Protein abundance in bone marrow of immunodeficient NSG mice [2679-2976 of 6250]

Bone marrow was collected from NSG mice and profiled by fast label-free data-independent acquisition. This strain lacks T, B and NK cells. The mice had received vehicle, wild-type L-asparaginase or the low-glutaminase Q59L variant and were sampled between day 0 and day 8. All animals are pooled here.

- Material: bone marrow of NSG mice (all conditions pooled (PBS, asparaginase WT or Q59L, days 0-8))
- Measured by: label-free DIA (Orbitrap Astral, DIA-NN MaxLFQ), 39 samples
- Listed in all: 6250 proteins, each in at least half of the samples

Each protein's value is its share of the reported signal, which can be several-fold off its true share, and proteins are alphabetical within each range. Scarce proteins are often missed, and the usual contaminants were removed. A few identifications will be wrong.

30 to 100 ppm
- Aak1 – AP2-associated protein kinase 1
- Acbd3 – Golgi resident protein GCP60
- Adgre5 – Adhesion G protein-coupled receptor E5
- Adrm1 – Proteasomal ubiquitin receptor ADRM1
- Aldh1b1 – Aldehyde dehydrogenase X, mitochondrial
- Aldh1l1 – Cytosolic 10-formyltetrahydrofolate dehydrogenase
- Alg5 – Dolichyl-phosphate beta-glucosyltransferase
- Anapc2 – Anaphase-promoting complex subunit 2
- Apob – Apolipoprotein B-100
- Apobec3 – DNA dC->dU-editing enzyme APOBEC-3
- Arfgap1 – ADP-ribosylation factor GTPase-activating protein 1
- Arfip1 – Arfaptin-1
- Arhgap27 – Rho GTPase-activating protein 27
- Arhgap9 – ArhGAP9
- Arid1a – AT-rich interactive domain-containing protein 1A
- Armc1 – Armadillo repeat-containing protein 1
- Armc8 – Armadillo repeat-containing protein 8
- Arpp19 – cAMP-regulated phosphoprotein 19
- Babam1 – BRISC and BRCA1-A complex member 1
- Bag5 – BAG family molecular chaperone regulator 5
- Bcap29 – B-cell receptor-associated protein 29
- Bckdhb – 2-oxoisovalerate dehydrogenase subunit beta, mitochondrial
- Bcl7c – B-cell CLL/lymphoma 7 protein family member C
- C8b – Complement component C8 beta chain
- Casp6 – Caspase-6
- Cblb – E3 ubiquitin-protein ligase CBL-B
- Cd84 – SLAM family member 5
- Cdc40 – Pre-mRNA-processing factor 17
- Cdc42bpa – Serine/threonine-protein kinase MRCK alpha
- Cds2 – Phosphatidate cytidylyltransferase 2
- Clpx – ATP-dependent clpX-like chaperone, mitochondrial
- Cog1 – Conserved oligomeric Golgi complex subunit 1
- Col6a3 – Collagen alpha-3(VI) chain
- Commd5 – COMM domain-containing protein 5
- Cpt1b – Carnitine O-palmitoyltransferase 1, muscle isoform
- Creb1 – Cyclic AMP-responsive element-binding protein 1
- Ctbs – Di-N-acetylchitobiase
- Ctnna1 – Catenin alpha-1
- Ctps2 – CTP synthase 2
- Cwf19l1 – CWF19-like protein 1
- Cybc1 – Cytochrome b-245 chaperone 1
- Dab2 – Disabled homolog 2
- Dars2 – Aspartate--tRNA ligase, mitochondrial
- Ddhd2 – Triacylglycerol hydrolase DDHD2
- Def6 – Differentially expressed in FDCP 6
- Dennd1a – DENN domain-containing protein 1A
- Dgkz – Diacylglycerol kinase zeta
- Dhrs7b – Dehydrogenase/reductase SDR family member 7B
- Dhx36 – ATP-dependent DNA/RNA helicase DHX36
- Dhx38 – Pre-mRNA-splicing factor ATP-dependent RNA helicase PRP16
- Dnajc9 – DnaJ homolog subfamily C member 9
- Dnm1 – Dynamin-1
- Dock10 – Dedicator of cytokinesis protein 10
- Dtx3l – E3 ubiquitin-protein ligase DTX3L
- Dync1li2 – Cytoplasmic dynein 1 light intermediate chain 2
- Dysf – Dysferlin
- Ech1 – Delta(3,5)-Delta(2,4)-dienoyl-CoA isomerase, mitochondrial
- Eef2k – Eukaryotic elongation factor 2 kinase
- Eefsec – Selenocysteine-specific elongation factor
- Ehbp1l1 – EH domain-binding protein 1-like protein 1
- Ehd3 – EH domain-containing protein 3
- Eif2ak2 – Interferon-induced, double-stranded RNA-activated protein kinase
- Elp2 – Elongator complex protein 2
- Emg1 – Ribosomal RNA small subunit methyltransferase NEP1
- Epb41l3 – Band 4.1-like protein 3
- Ephx2 – Bifunctional epoxide hydrolase 2
- Erc1 – ELKS/Rab6-interacting/CAST family member 1
- Erlin1 – Erlin-1
- Exoc8 – Exocyst complex component 8
- F12 – Coagulation factor XII
- Fam107b – Protein FAM107B
- Fam3a – Protein FAM3A
- Fbp2 – Fructose-1,6-bisphosphatase isozyme 2
- Fbxo3 – F-box only protein 3
- Fhip2a – FHF complex subunit HOOK interacting protein 2A
- Fkbp9 – Peptidyl-prolyl cis-trans isomerase FKBP9
- Fli1 – Friend leukemia integration 1 transcription factor
- Focad – Focadhesin
- Frmd8 – FERM domain-containing protein 8
- Galnt1 – Polypeptide N-acetylgalactosaminyltransferase 1
- Gba1 – Lysosomal acid glucosylceramidase
- Gbf1 – Golgi-specific brefeldin A-resistance guanine nucleotide exchange factor 1
- Gins1 – DNA replication complex GINS protein PSF1
- Gipc1 – PDZ domain-containing protein GIPC1
- Git2 – ARF GTPase-activating protein GIT2
- Gls – Glutaminase kidney isoform, mitochondrial
- Gnaq – Guanine nucleotide-binding protein G(q) subunit alpha
- Gnpda2 – Glucosamine-6-phosphate deaminase 2
- Golga2 – Golgin subfamily A member 2
- Golga4 – Golgin subfamily A member 4
- Gopc – Golgi-associated PDZ and coiled-coil motif-containing protein
- Gsk3a – Glycogen synthase kinase-3 alpha
- Gtf2f1 – General transcription factor IIF subunit 1
- Gtf3c4 – General transcription factor 3C polypeptide 4
- Gucy1b1 – Guanylate cyclase soluble subunit beta-1
- H2-T24 – Histocompatibility 2, T region locus 24
- H3-5/H3c1/H3c2/… – Histone H3.3C
- Hbs1l – HBS1-like protein
- Hdgfl2 – Hepatoma-derived growth factor-related protein 2
- Heatr3 – HEAT repeat-containing protein 3
- Herc1 – HECT-type E3 ubiquitin transferase
- Hexim1 – Protein HEXIM1
- Hgs – Hepatocyte growth factor-regulated tyrosine kinase substrate
- Hyi – Putative hydroxypyruvate isomerase
- Igf2r – Cation-independent mannose-6-phosphate receptor
- Il1rn – Interleukin-1 receptor antagonist protein
- Ints1 – Integrator complex subunit 1
- Irf9 – Interferon regulatory factor 9
- Irgq – Immunity-related GTPase family Q protein
- Itga6 – Integrin alpha-6
- Itgad – Integrin alpha-D
- Itih5 – Inter-alpha-trypsin inhibitor heavy chain H5
- Itm2b – Integral membrane protein 2B
- Kalrn – Kalirin
- Kif11 – Kinesin-like protein KIF11
- Kif2c – Kinesin-like protein KIF2C
- Klc1 – Kinesin light chain 1
- Kyat3 – Kynurenine--oxoglutarate transaminase 3
- Lars2 – Probable leucine--tRNA ligase, mitochondrial
- Letm1 – Mitochondrial proton/calcium exchanger protein
- Lgals1 – Galectin-1
- Lipe – Hormone-sensitive lipase
- Lsm12 – Protein LSM12
- Luc7l – Putative RNA-binding protein Luc7-like 1
- Map2k3 – Dual specificity mitogen-activated protein kinase kinase 3
- Mapk12 – Mitogen-activated protein kinase 12
- Mavs – Mitochondrial antiviral-signaling protein
- Mbl1 – Mannose-binding protein A
- Mbl2 – Mannose-binding protein C
- Mcemp1 – Mast cell-expressed membrane protein 1
- Mecr – Enoyl-[acyl-carrier-protein] reductase, mitochondrial
- Mettl26 – Methyltransferase-like 26
- Mfsd10 – Major facilitator superfamily domain-containing protein 10
- Mink1 – Misshapen-like kinase 1
- Mrpl28 – Large ribosomal subunit protein bL28m
- Mrpl38 – Large ribosomal subunit protein mL38
- Mrpl4 – Large ribosomal subunit protein uL4m
- Mrpl9 – Large ribosomal subunit protein bL9m
- Mrps28 – Small ribosomal subunit protein bS1m
- Mrps30 – Large ribosomal subunit protein mL65
- Mtmr6 – Phosphatidylinositol-3,5-bisphosphate 3-phosphatase MTMR6
- Mtnd4 – NADH-ubiquinone oxidoreductase chain 4
- Mtpn – Myotrophin
- Mtr – Methionine synthase
- Myef2 – Myelin expression factor 2
- Myo5a – Unconventional myosin-Va
- Myo9b – Unconventional myosin-IXb
- Myof – Myoferlin
- Naaa – N-acylethanolamine-hydrolyzing acid amidase
- Nadk2 – NAD kinase 2, mitochondrial
- Narf – Nuclear prelamin A recognition factor
- Nbea – Neurobeachin
- Nckap1 – Nck-associated protein 1
- Ncoa5 – Nuclear receptor coactivator 5
- Ndufa5 – NADH dehydrogenase [ubiquinone] 1 alpha subcomplex subunit 5
- Nek7 – Serine/threonine-protein kinase Nek7
- Niban2 – Protein Niban 2
- Nmes1 – Normal mucosa of esophagus-specific gene 1 protein
- Nol9 – Polynucleotide 5'-hydroxyl-kinase NOL9
- Npepl1 – Probable aminopeptidase NPEPL1
- Nqo1 – NAD(P)H dehydrogenase [quinone] 1
- Ntan1 – Protein N-terminal asparagine amidohydrolase
- Nup160 – Nuclear pore complex protein Nup160
- Nxf1 – Nuclear RNA export factor 1
- Oas1a – 2'-5'-oligoadenylate synthase 1A
- Oas3 – 2'-5'-oligoadenylate synthase 3
- Osbpl9 – Oxysterol-binding protein-related protein 9
- Ovca2 – Esterase OVCA2
- Oxr1 – Oxidation resistance protein 1
- Pacs2 – Phosphofurin acidic cluster sorting protein 2
- Paip1 – Polyadenylate-binding protein-interacting protein 1
- Pak1 – Serine/threonine-protein kinase PAK 1
- Pank4 – 4'-phosphopantetheine phosphatase
- Papola – Poly(A) polymerase alpha
- Parp9 – Protein mono-ADP-ribosyltransferase PARP9
- Parva – Alpha-parvin
- Pbk – Lymphokine-activated killer T-cell-originated protein kinase
- Pcyox1l – Prenylcysteine oxidase 1-like
- Pdk3 – [Pyruvate dehydrogenase (acetyl-transferring)] kinase isozyme 3, mitochondrial
- Pdpk1 – 3-phosphoinositide-dependent protein kinase 1
- Pef1 – Peflin
- Pex19 – Peroxisomal biogenesis factor 19
- Pfkfb4 – 6-phosphofructo-2-kinase/fructose-2,6-bisphosphatase 4
- Pip4k2b – Phosphatidylinositol 5-phosphate 4-kinase type-2 beta
- Pip4k2c – Phosphatidylinositol 5-phosphate 4-kinase type-2 gamma
- Plbd2 – Putative phospholipase B-like 2
- Plcb3 – 1-phosphatidylinositol 4,5-bisphosphate phosphodiesterase beta-3
- Plcl2 – Inactive phospholipase C-like protein 2
- Pnpt1 – Polyribonucleotide nucleotidyltransferase 1, mitochondrial
- Poglut3 – Protein O-glucosyltransferase 3
- Polr1c – DNA-directed RNA polymerases I and III subunit RPAC1
- Ppfibp2 – Liprin-beta-2
- Ppic – Peptidyl-prolyl cis-trans isomerase C
- Ppip5k2 – Inositol hexakisphosphate and diphosphoinositol-pentakisphosphate kinase 2
- Ppp1r12b – Protein phosphatase 1 regulatory subunit 12B
- Ppp1r8 – Nuclear inhibitor of protein phosphatase 1
- Ppp4c – Serine/threonine-protein phosphatase 4 catalytic subunit
- Ppp4r1 – Serine/threonine-protein phosphatase 4 regulatory subunit 1
- Ppp4r3a – Serine/threonine-protein phosphatase 4 regulatory subunit 3A
- Ppp5c – Serine/threonine-protein phosphatase 5
- Ppwd1 – Peptidylprolyl isomerase domain and WD repeat-containing protein 1
- Prex1 – Phosphatidylinositol 3,4,5-trisphosphate-dependent Rac exchanger 1 protein
- Prkab1 – 5'-AMP-activated protein kinase subunit beta-1
- Prkacb – cAMP-dependent protein kinase catalytic subunit beta
- Prkcb – Protein kinase C beta type
- Prp4k – Serine/threonine-protein kinase PRP4 homolog
- Prpf38b – Pre-mRNA-splicing factor 38B
- Pstpip2 – Proline-serine-threonine phosphatase-interacting protein 2
- Ptpn2 – Tyrosine-protein phosphatase non-receptor type 2
- Pyhin1 – Pyrin and HIN domain-containing protein 1
- Q9D937 – Uncharacterized protein C11orf98 homolog
- Raph1 – Ras association (RalGDS/AF-6) and pleckstrin homology domains 1
- Rasip1 – Ras-interacting protein 1
- Rb1 – Retinoblastoma-associated protein
- Rdh12 – Retinol dehydrogenase 12
- Renbp – N-acylglucosamine 2-epimerase
- Rhot2 – Mitochondrial Rho GTPase 2
- Rnasel – 2-5A-dependent ribonuclease
- Rnf40 – E3 ubiquitin-protein ligase BRE1B
- Rngtt – mRNA-capping enzyme
- Rsrc2 – Arginine/serine-rich coiled-coil protein 2
- Rtf1 – RNA polymerase-associated protein RTF1 homolog
- Rtf2 – Replication termination factor 2
- Rtn3 – Reticulon-3
- Ryr1 – Ryanodine receptor 1
- Samd9l – Sterile alpha motif domain-containing protein 9-like
- Sec11c – Signal peptidase complex catalytic subunit SEC11C
- Sec24d – SEC24 homolog D, COPII coat complex component
- Seh1l – Nucleoporin SEH1
- Septin2 – Septin-2
- Serpind1 – Heparin cofactor 2
- Sfxn3 – Sideroflexin-3
- Sgpp1 – Sphingosine-1-phosphate phosphatase 1
- Sh3gl3 – Endophilin-A3
- Sh3glb2 – Endophilin-B2
- Sirt2 – NAD-dependent protein deacetylase sirtuin-2
- Slc1a5 – Neutral amino acid transporter B(0)
- Slc25a13 – Electrogenic aspartate/glutamate antiporter SLC25A13, mitochondrial
- Slc25a37 – Mitoferrin-1
- Slc30a7 – Zinc transporter 7
- Slc35b2 – Adenosine 3'-phospho 5'-phosphosulfate transporter 1
- Slfn1 – Schlafen family member 1
- Smarcc1 – SWI/SNF complex subunit SMARCC1
- Smyd5 – Protein-lysine N-trimethyltransferase SMYD5
- Sort1 – Sortilin
- Sowahc – Ankyrin repeat domain-containing protein SOWAHC
- Sqstm1 – Sequestosome-1
- Srpra – Signal recognition particle receptor subunit alpha
- Srrm2 – Serine/arginine repetitive matrix protein 2
- Stab1 – Stabilin-1
- Stab2 – Stabilin-2
- Stub1 – E3 ubiquitin-protein ligase CHIP
- Stx5 – Syntaxin-5
- Susd2 – Sushi domain-containing protein 2
- Sympk – Symplekin
- Tango2 – Transport and Golgi organization 2 homolog
- Tap2 – Antigen peptide transporter 2
- Tars2 – Threonine--tRNA ligase, mitochondrial
- Tax1bp1 – Tax1-binding protein 1 homolog
- Tbc1d2b – TBC1 domain family member 2B
- Tbca – Tubulin-specific chaperone A
- Tcn2 – Transcobalamin-2
- Tcp11l2 – T-complex protein 11-like protein 2
- Tecpr1 – Tectonin beta-propeller repeat-containing protein 1
- Tgfb1i1 – Transforming growth factor beta-1-induced transcript 1 protein
- Thoc5 – THO complex subunit 5 homolog
- Thoc6 – THO complex subunit 6 homolog
- Tkfc – Triokinase/FMN cyclase
- Tmem160 – Transmembrane protein 160
- Tnc – Tenascin
- Toe1 – Target of EGR1 protein 1
- Top1 – DNA topoisomerase 1
- Tpcn1 – Two pore calcium channel protein 1
- Tpd52 – Tumor protein D52
- Tradd – Tumor necrosis factor receptor type 1-associated DEATH domain protein
- Trappc11 – Trafficking protein particle complex subunit 11
- Trappc13 – Trafficking protein particle complex subunit 13
- Trappc5 – Trafficking protein particle complex subunit 5
- Trip12 – E3 ubiquitin-protein ligase TRIP12
- Trip13 – Pachytene checkpoint protein 2 homolog
- Trmt2a – tRNA (uracil-5-)-methyltransferase homolog A
- Trmt5 – tRNA (guanine(37)-N(1))-methyltransferase
- Ube2a – Ubiquitin-conjugating enzyme E2 A
- Ube2q1 – Ubiquitin-conjugating enzyme E2 Q1
- Ube4b – Ubiquitin conjugation factor E4 B
- Uck1 – Uridine-cytidine kinase 1
- Utrn – Utrophin
- Vps11 – Vacuolar protein sorting-associated protein 11 homolog
- Vps18 – Vacuolar protein sorting-associated protein 18 homolog
- Vrk1 – Serine/threonine-protein kinase VRK1
- Wdfy1 – WD repeat and FYVE domain-containing protein 1
- Wdfy4 – WD repeat- and FYVE domain-containing protein 4
- Wdr44 – WD repeat-containing protein 44
- Wdr48 – WD repeat-containing protein 48
- Wdr81 – WD repeat-containing protein 81
- Zc3hav1 – Zinc finger CCCH-type antiviral protein 1
- Zpr1 – Zinc finger protein ZPR1
- Zzef1 – Zinc finger ZZ-type and EF-hand domain-containing protein 1